ank2b – Ankyrin 2b, neuronal, Danio rerio

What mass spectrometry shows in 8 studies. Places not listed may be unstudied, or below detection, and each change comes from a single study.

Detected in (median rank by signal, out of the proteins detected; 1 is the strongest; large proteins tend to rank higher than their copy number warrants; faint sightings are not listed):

* atrium — #940 of 5300 (1 study)
* ventricle — #1000 of 5000 (1 study)
* larva — #1300 of 6000 (1 study)
* heart atrium — #520 of 830 (1 study)
* eye — #1500 of 2700 (1 study)
* embryo — #3000 of 7700 (1 study)
* larval trunk — #3200 of 5700 (1 study)

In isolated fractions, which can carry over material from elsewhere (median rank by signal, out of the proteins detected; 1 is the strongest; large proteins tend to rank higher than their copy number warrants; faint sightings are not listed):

* lens, nucleus — #410 of 1500 (1 study)

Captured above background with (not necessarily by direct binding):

* ventricles of adult zebrafish hearts; half-decellularized vs native whole ventricles: quantified only in half decellularized (n=3)